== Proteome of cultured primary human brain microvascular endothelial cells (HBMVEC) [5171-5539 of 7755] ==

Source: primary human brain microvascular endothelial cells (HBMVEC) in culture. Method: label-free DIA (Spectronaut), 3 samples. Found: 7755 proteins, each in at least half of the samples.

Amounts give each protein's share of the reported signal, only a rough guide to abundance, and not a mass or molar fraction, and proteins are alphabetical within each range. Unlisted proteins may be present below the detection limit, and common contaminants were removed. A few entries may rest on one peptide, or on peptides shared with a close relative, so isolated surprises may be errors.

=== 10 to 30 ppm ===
{"gene": "ABCA6", "accession": "Q8N139"}
{"gene": "ABCB7", "accession": "O75027"}
{"gene": "ACAD10", "accession": "Q6JQN1"}
{"gene": "ACADS", "accession": "P16219"}
{"gene": "ACBD5", "accession": "Q5T8D3"}
{"gene": "ACOT8", "accession": "O14734"}
{"gene": "ACSS1", "accession": "Q9NUB1"}
{"gene": "ACTR5", "accession": "Q9H9F9"}
{"gene": "ADAMTS7", "accession": "Q9UKP4"}
{"gene": "AGFG2", "accession": "O95081"}
{"gene": "AIFM2", "accession": "Q9BRQ8"}
{"gene": "ALAD", "accession": "P13716"}
{"gene": "ALG11", "accession": "Q2TAA5"}
{"gene": "ALKBH5", "accession": "Q6P6C2"}
{"gene": "ANAPC10", "accession": "Q9UM13"}
{"gene": "ANAPC5", "accession": "Q9UJX4"}
{"gene": "ANKMY2", "accession": "Q8IV38"}
{"gene": "ANKRD1", "accession": "Q15327"}
{"gene": "ANKRD54", "accession": "Q6NXT1"}
{"gene": "APOBEC3B", "accession": "Q9UH17"}
{"gene": "ARHGAP12", "accession": "Q8IWW6"}
{"gene": "ARHGAP35", "accession": "Q9NRY4"}
{"gene": "ARHGEF17", "accession": "Q96PE2"}
{"gene": "ARHGEF6", "accession": "Q15052"}
{"gene": "ARID1B", "accession": "Q8NFD5"}
{"gene": "ARIH2", "accession": "O95376"}
{"gene": "ARMC10", "accession": "Q8N2F6"}
{"gene": "ARMCX2", "accession": "Q7L311"}
{"gene": "ARSB", "accession": "P15848"}
{"gene": "ASMTL", "accession": "O95671"}
{"gene": "ATG101", "accession": "Q9BSB4"}
{"gene": "ATG12", "accession": "O94817"}
{"gene": "ATRN", "accession": "O75882"}
{"gene": "BACH1", "accession": "O14867"}
{"gene": "BBC3", "accession": "Q9BXH1"}
{"gene": "BCAS3", "accession": "Q9H6U6"}
{"gene": "BCL2L12", "accession": "Q9HB09"}
{"gene": "BGN", "accession": "P21810"}
{"gene": "BNIP2", "accession": "Q12982"}
{"gene": "BOLA1", "accession": "Q9Y3E2"}
{"gene": "BRAP", "accession": "Q7Z569"}
{"gene": "BRCC3", "accession": "P46736"}
{"gene": "BRD2", "accession": "P25440"}
{"gene": "BRD7", "accession": "Q9NPI1"}
{"gene": "BUD23", "accession": "O43709"}
{"gene": "C1GALT1C1", "accession": "Q96EU7"}
{"gene": "C1orf122", "accession": "Q6ZSJ8"}
{"gene": "C6orf47", "accession": "O95873"}
{"gene": "C8orf82", "accession": "Q6P1X6"}
{"gene": "CACHD1", "accession": "Q5VU97"}
{"gene": "CALCOCO2", "accession": "Q13137"}
{"gene": "CAPN5", "accession": "O15484"}
{"gene": "CASP1", "accession": "P29466"}
{"gene": "CASP10", "accession": "Q92851"}
{"gene": "CASP9", "accession": "P55211"}
{"gene": "CBS", "accession": "P35520"}
{"gene": "CCDC137", "accession": "Q6PK04"}
{"gene": "CCDC71L", "accession": "Q8N9Z2"}
{"gene": "CCDC85C", "accession": "A6NKD9"}
{"gene": "CCDC97", "accession": "Q96F63"}
{"gene": "CCNB1", "accession": "P14635"}
{"gene": "CCNB2", "accession": "O95067"}
{"gene": "CDAN1", "accession": "Q8IWY9"}
{"gene": "CDC26", "accession": "Q8NHZ8"}
{"gene": "CDCA5", "accession": "Q96FF9"}
{"gene": "CDKN2C", "accession": "P42773"}
{"gene": "CELF2", "accession": "O95319"}
{"gene": "CEP250", "accession": "Q9BV73"}
{"gene": "CEP43", "accession": "O95684"}
{"gene": "CEP68", "accession": "Q76N32"}
{"gene": "CETN2", "accession": "P41208"}
{"gene": "CHM", "accession": "P24386"}
{"gene": "CISD1", "accession": "Q9NZ45"}
{"gene": "CKS2", "accession": "P33552"}
{"gene": "CLASRP", "accession": "Q8N2M8"}
{"gene": "CLEC2B", "accession": "Q92478"}
{"gene": "CMTR2", "accession": "Q8IYT2"}
{"gene": "COG2", "accession": "Q14746"}
{"gene": "COL5A2", "accession": "P05997"}
{"gene": "COQ8B", "accession": "Q96D53"}
{"gene": "CORO1A", "accession": "P31146"}
{"gene": "COX11", "accession": "Q9Y6N1"}
{"gene": "CPSF4", "accession": "O95639"}
{"gene": "CRBN", "accession": "Q96SW2"}
{"gene": "D2HGDH", "accession": "Q8N465"}
{"gene": "DAB2IP", "accession": "Q5VWQ8"}
{"gene": "DAGLB", "accession": "Q8NCG7"}
{"gene": "DCAF6", "accession": "Q58WW2"}
{"gene": "DCAKD", "accession": "Q8WVC6"}
{"gene": "DDA1", "accession": "Q9BW61"}
{"gene": "DDX60", "accession": "Q8IY21"}
{"gene": "DHRS1", "accession": "Q96LJ7"}
{"gene": "DIAPH3", "accession": "Q9NSV4"}
{"gene": "DNAJB2", "accession": "P25686"}
{"gene": "DPAGT1", "accession": "Q9H3H5"}
{"gene": "DPH6", "accession": "Q7L8W6"}
{"gene": "DROSHA", "accession": "Q9NRR4"}
{"gene": "DUS2", "accession": "Q9NX74"}
{"gene": "DUS3L", "accession": "Q96G46"}
{"gene": "DUSP11", "accession": "O75319"}
{"gene": "DYNLT3", "accession": "P51808"}
{"gene": "E2F4", "accession": "Q16254"}
{"gene": "ECT2", "accession": "Q9H8V3"}
{"gene": "ELF1", "accession": "P32519"}
{"gene": "EPPK1", "accession": "P58107"}
{"gene": "EPS8", "accession": "Q12929"}
{"gene": "ERBIN", "accession": "Q96RT1"}
{"gene": "ERCC4", "accession": "Q92889"}
{"gene": "EVI2B", "accession": "P34910"}
{"gene": "EYA3", "accession": "Q99504"}
{"gene": "FAM111A", "accession": "Q96PZ2"}
{"gene": "FAM174B", "accession": "Q3ZCQ3"}
{"gene": "FAM32A", "accession": "Q9Y421"}
{"gene": "FAT4", "accession": "Q6V0I7"}
{"gene": "FES", "accession": "P07332"}
{"gene": "FMC1", "accession": "Q96HJ9"}
{"gene": "FNIP1", "accession": "Q8TF40"}
{"gene": "FOXJ3", "accession": "Q9UPW0"}
{"gene": "FPGS", "accession": "Q05932"}
{"gene": "FPGT", "accession": "O14772"}
{"gene": "FSHR", "accession": "P23945"}
{"gene": "FUT11", "accession": "Q495W5"}
{"gene": "GALNT4", "accession": "Q8N4A0"}
{"gene": "GALNT6", "accession": "Q8NCL4"}
{"gene": "GATC", "accession": "O43716"}
{"gene": "GCA", "accession": "P28676"}
{"gene": "GCLC", "accession": "P48506"}
{"gene": "GET1", "accession": "O00258"}
{"gene": "GGPS1", "accession": "O95749"}
{"gene": "GINS1", "accession": "Q14691"}
{"gene": "GLA", "accession": "P06280"}
{"gene": "GLUL", "accession": "P15104"}
{"gene": "GNPDA2", "accession": "Q8TDQ7"}
{"gene": "GPSM1", "accession": "Q86YR5"}
{"gene": "GPX7", "accession": "Q96SL4"}
{"gene": "GRAMD1A", "accession": "Q96CP6"}
{"gene": "GTF2A2", "accession": "P52657"}
{"gene": "H1-3", "accession": "P16402"}
{"gene": "HAUS1", "accession": "Q96CS2"}
{"gene": "HAUS4", "accession": "Q9H6D7"}
{"gene": "HAUS8", "accession": "Q9BT25"}
{"gene": "HEATR5A", "accession": "Q86XA9"}
{"gene": "HEG1", "accession": "Q9ULI3"}
{"gene": "HERC2", "accession": "O95714"}
{"gene": "HMG20A", "accession": "Q9NP66"}
{"gene": "HNMT", "accession": "P50135"}
{"gene": "IAH1", "accession": "Q2TAA2"}
{"gene": "IL16", "accession": "Q14005"}
{"gene": "INTS8", "accession": "Q75QN2"}
{"gene": "IRF2BPL", "accession": "Q9H1B7"}
{"gene": "ITGA4", "accession": "P13612"}
{"gene": "KAT7", "accession": "O95251"}
{"gene": "KCTD10", "accession": "Q9H3F6"}
{"gene": "KDELR3", "accession": "O43731"}
{"gene": "KIAA1143", "accession": "Q96AT1"}
{"gene": "KIAA1549L", "accession": "Q6ZVL6"}
{"gene": "KIF3A", "accession": "Q9Y496"}
{"gene": "KIF3B", "accession": "O15066"}
{"gene": "KLHL13", "accession": "Q9P2N7"}
{"gene": "KMT2A", "accession": "Q03164"}
{"gene": "LAMA2", "accession": "P24043"}
{"gene": "LENG1", "accession": "Q96BZ8"}
{"gene": "LMBRD1", "accession": "Q9NUN5"}
{"gene": "LYRM1", "accession": "O43325"}
{"gene": "MACROD1", "accession": "Q9BQ69"}
{"gene": "MAD2L1BP", "accession": "Q15013"}
{"gene": "MAF1", "accession": "Q9H063"}
{"gene": "MALT1", "accession": "Q9UDY8"}
{"gene": "MAP1A", "accession": "P78559"}
{"gene": "MAP3K3", "accession": "Q99759"}
{"gene": "MAP4K3", "accession": "Q8IVH8"}
{"gene": "MARK2", "accession": "Q7KZI7"}
{"gene": "MBTPS2", "accession": "O43462"}
{"gene": "MED29", "accession": "Q9NX70"}
{"gene": "MED30", "accession": "Q96HR3"}
{"gene": "MEF2D", "accession": "Q14814"}
{"gene": "METTL2B", "accession": "Q6P1Q9"}
{"gene": "MEX3D", "accession": "Q86XN8"}
{"gene": "MGAT5", "accession": "Q09328"}
{"gene": "MGRN1", "accession": "O60291"}
{"gene": "MICB", "accession": "Q29980"}
{"gene": "MICU2", "accession": "Q8IYU8"}
{"gene": "MIGA1", "accession": "Q8NAN2"}
{"gene": "MINDY3", "accession": "Q9H8M7"}
{"gene": "MIS12", "accession": "Q9H081"}
{"gene": "MOCS3", "accession": "O95396"}
{"gene": "MON2", "accession": "Q7Z3U7"}
{"gene": "MPHOSPH6", "accession": "Q99547"}
{"gene": "MPZL2", "accession": "O60487"}
{"gene": "MRFAP1", "accession": "Q9Y605"}
{"gene": "MRI1", "accession": "Q9BV20"}
{"gene": "MRPL51", "accession": "Q4U2R6"}
{"gene": "MRTFB", "accession": "Q9ULH7"}
{"gene": "MSL1", "accession": "Q68DK7"}
{"gene": "MTFR1", "accession": "Q15390"}
{"gene": "MTRES1", "accession": "Q9P0P8"}
{"gene": "MTRR", "accession": "Q9UBK8"}
{"gene": "MTX3", "accession": "Q5HYI7"}
{"gene": "NAA38", "accession": "Q9BRA0"}
{"gene": "NDRG4", "accession": "Q9ULP0"}
{"gene": "NDST1", "accession": "P52848"}
{"gene": "NDUFAF1", "accession": "Q9Y375"}
{"gene": "NDUFC1", "accession": "O43677"}
{"gene": "NFYC", "accession": "Q13952"}
{"gene": "NIBAN1", "accession": "Q9BZQ8"}
{"gene": "NID2", "accession": "Q14112"}
{"gene": "NIPA1", "accession": "Q7RTP0"}
{"gene": "NKIRAS2", "accession": "Q9NYR9"}
{"gene": "NME6", "accession": "O75414"}
{"gene": "NMRAL1", "accession": "Q9HBL8"}
{"gene": "NOL10", "accession": "Q9BSC4"}
{"gene": "NRBF2", "accession": "Q96F24"}
{"gene": "NSMCE3", "accession": "Q96MG7"}
{"gene": "NSUN4", "accession": "Q96CB9"}
{"gene": "NT5C3B", "accession": "Q969T7"}
{"gene": "NUDT14", "accession": "O95848"}
{"gene": "NUSAP1", "accession": "Q9BXS6"}
{"gene": "OCC1", "accession": "Q8TAD7"}
{"gene": "ODR4", "accession": "Q5SWX8"}
{"gene": "ORC2", "accession": "Q13416"}
{"gene": "ORMDL3", "accession": "Q8N138"}
{"gene": "OSBPL10", "accession": "Q9BXB5"}
{"gene": "OXR1", "accession": "Q8N573"}
{"gene": "P2RX4", "accession": "Q99571"}
{"gene": "PARP9", "accession": "Q8IXQ6"}
{"gene": "PCF11", "accession": "O94913"}
{"gene": "PCNT", "accession": "O95613"}
{"gene": "PEX16", "accession": "Q9Y5Y5"}
{"gene": "PGAP6", "accession": "Q9HCN3"}
{"gene": "PHACTR4", "accession": "Q8IZ21"}
{"gene": "PHF14", "accession": "O94880"}
{"gene": "PHF23", "accession": "Q9BUL5"}
{"gene": "PHKG2", "accession": "P15735"}
{"gene": "PISD", "accession": "Q9UG56"}
{"gene": "PJA2", "accession": "O43164"}
{"gene": "PLCB1", "accession": "Q9NQ66"}
{"gene": "PLCB2", "accession": "Q00722"}
{"gene": "PLCH1", "accession": "Q4KWH8"}
{"gene": "PMS2", "accession": "P54278"}
{"gene": "POLG", "accession": "P54098"}
{"gene": "POU2F1", "accession": "P14859"}
{"gene": "PPP1R10", "accession": "Q96QC0"}
{"gene": "PPP1R35", "accession": "Q8TAP8"}
{"gene": "PPP3CB", "accession": "P16298"}
{"gene": "PRAG1", "accession": "Q86YV5"}
{"gene": "PRC1", "accession": "O43663"}
{"gene": "PRSS23", "accession": "O95084"}
{"gene": "PRSS37", "accession": "A4D1T9"}
{"gene": "PRXL2B", "accession": "Q8TBF2"}
{"gene": "PTGR3", "accession": "Q8N4Q0"}
{"gene": "PTPMT1", "accession": "Q8WUK0"}
{"gene": "PTPN9", "accession": "P43378"}
{"gene": "RAB11A", "accession": "P62491"}
{"gene": "RABGAP1L", "accession": "Q5R372"}
{"gene": "RAD51", "accession": "Q06609"}
{"gene": "RALBP1", "accession": "Q15311"}
{"gene": "RALGAPB", "accession": "Q86X10"}
{"gene": "RALGPS2", "accession": "Q86X27"}
{"gene": "RAP2A", "accession": "P10114"}
{"gene": "RASAL1", "accession": "O95294"}
{"gene": "RASSF8", "accession": "Q8NHQ8"}
{"gene": "RBIS", "accession": "Q8N0T1"}
{"gene": "RCE1", "accession": "Q9Y256"}
{"gene": "REPS2", "accession": "Q8NFH8"}
{"gene": "RGS3", "accession": "P49796"}
{"gene": "RING1", "accession": "Q06587"}
{"gene": "RIOK2", "accession": "Q9BVS4"}
{"gene": "RIPK2", "accession": "O43353"}
{"gene": "RMC1", "accession": "Q96DM3"}
{"gene": "RMND5A", "accession": "Q9H871"}
{"gene": "RPAIN", "accession": "Q86UA6"}
{"gene": "RPF1", "accession": "Q9H9Y2"}
{"gene": "RPUSD2", "accession": "Q8IZ73"}
{"gene": "RUFY2", "accession": "Q8WXA3"}
{"gene": "SAP130", "accession": "Q9H0E3"}
{"gene": "SCAF1", "accession": "Q9H7N4"}
{"gene": "SCAND1", "accession": "P57086"}
{"gene": "SCFD2", "accession": "Q8WU76"}
{"gene": "SDF2", "accession": "Q99470"}
{"gene": "SDHAF2", "accession": "Q9NX18"}
{"gene": "SDHAF4", "accession": "Q5VUM1"}
{"gene": "SEL1L", "accession": "Q9UBV2"}
{"gene": "SHCBP1", "accession": "Q8NEM2"}
{"gene": "SIN3B", "accession": "O75182"}
{"gene": "SKA1", "accession": "Q96BD8"}
{"gene": "SLC12A1", "accession": "Q13621"}
{"gene": "SLC25A17", "accession": "O43808"}
{"gene": "SLC27A1", "accession": "Q6PCB7"}
{"gene": "SLC2A6", "accession": "Q9UGQ3"}
{"gene": "SLC39A3", "accession": "Q9BRY0"}
{"gene": "SLC52A2", "accession": "Q9HAB3"}
{"gene": "SLFN13", "accession": "Q68D06"}
{"gene": "SMG1", "accession": "Q96Q15"}
{"gene": "SMIM7", "accession": "Q9BQ49"}
{"gene": "SMYD5", "accession": "Q6GMV2"}
{"gene": "SNX15", "accession": "Q9NRS6"}
{"gene": "SORBS1", "accession": "Q9BX66"}
{"gene": "SORT1", "accession": "Q99523"}
{"gene": "SPEN", "accession": "Q96T58"}
{"gene": "SPG7", "accession": "Q9UQ90"}
{"gene": "SPICE1", "accession": "Q8N0Z3"}
{"gene": "SPRYD7", "accession": "Q5W111"}
{"gene": "SRCAP", "accession": "Q6ZRS2"}
{"gene": "SRPX", "accession": "P78539"}
{"gene": "SRR", "accession": "Q9GZT4"}
{"gene": "SSBP2", "accession": "P81877"}
{"gene": "ST3GAL2", "accession": "Q16842"}
{"gene": "STEAP3", "accession": "Q658P3"}
{"gene": "STK38L", "accession": "Q9Y2H1"}
{"gene": "STK4", "accession": "Q13043"}
{"gene": "STRBP", "accession": "Q96SI9"}
{"gene": "STX17", "accession": "P56962"}
{"gene": "SUPT7L", "accession": "O94864"}
{"gene": "TAF4", "accession": "O00268"}
{"gene": "TAF5", "accession": "Q15542"}
{"gene": "TAF5L", "accession": "O75529"}
{"gene": "TAF7", "accession": "Q15545"}
{"gene": "TAF9", "accession": "Q16594"}
{"gene": "TANK", "accession": "Q92844"}
{"gene": "TASOR2", "accession": "Q5VWN6"}
{"gene": "TBC1D10A", "accession": "Q9BXI6"}
{"gene": "TBC1D2", "accession": "Q9BYX2"}
{"gene": "TBXAS1", "accession": "P24557"}
{"gene": "TDRD7", "accession": "Q8NHU6"}
{"gene": "TELO2", "accession": "Q9Y4R8"}
{"gene": "THG1L", "accession": "Q9NWX6"}
{"gene": "TIMM10B", "accession": "Q9Y5J6"}
{"gene": "TIMP2", "accession": "P16035"}
{"gene": "TMED8", "accession": "Q6PL24"}
{"gene": "TMEM38B", "accession": "Q9NVV0"}
{"gene": "TMEM50A", "accession": "O95807"}
{"gene": "TMEM87B", "accession": "Q96K49"}
{"gene": "TMPPE", "accession": "Q6ZT21"}
{"gene": "TNFAIP8L1", "accession": "Q8WVP5"}
{"gene": "TNFRSF1B", "accession": "P20333"}
{"gene": "TNS2", "accession": "Q63HR2"}
{"gene": "TPRKB", "accession": "Q9Y3C4"}
{"gene": "TRABD", "accession": "Q9H4I3"}
{"gene": "TRAF7", "accession": "Q6Q0C0"}
{"gene": "TRAPPC13", "accession": "A5PLN9"}
{"gene": "TRIM27", "accession": "P14373"}
{"gene": "TRIM33", "accession": "Q9UPN9"}
{"gene": "TRMT61B", "accession": "Q9BVS5"}
{"gene": "TRPV2", "accession": "Q9Y5S1"}
{"gene": "TSC22D2", "accession": "O75157"}
{"gene": "TTI1", "accession": "O43156"}
{"gene": "TTPAL", "accession": "Q9BTX7"}
{"gene": "TUSC3", "accession": "Q13454"}
{"gene": "UBAC2", "accession": "Q8NBM4"}
{"gene": "UCKL1", "accession": "Q9NWZ5"}
{"gene": "UGCG", "accession": "Q16739"}
{"gene": "UNC13B", "accession": "O14795"}
{"gene": "UNG", "accession": "P13051"}
{"gene": "USP28", "accession": "Q96RU2"}
{"gene": "UVRAG", "accession": "Q9P2Y5"}
{"gene": "VHL", "accession": "P40337"}
{"gene": "WAC", "accession": "Q9BTA9"}
{"gene": "WDR7", "accession": "Q9Y4E6"}
{"gene": "YEATS4", "accession": "O95619"}
{"gene": "YPEL5", "accession": "P62699"}
{"gene": "YTHDC1", "accession": "Q96MU7"}
{"gene": "ZC2HC1A", "accession": "Q96GY0"}
{"gene": "ZDHHC17", "accession": "Q8IUH5"}
{"gene": "ZDHHC3", "accession": "Q9NYG2"}
{"gene": "ZFAND1", "accession": "Q8TCF1"}
{"gene": "ZFYVE19", "accession": "Q96K21"}
{"gene": "ZMAT2", "accession": "Q96NC0"}
{"gene": "ZMIZ1", "accession": "Q9ULJ6"}
{"gene": "ZNF609", "accession": "O15014"}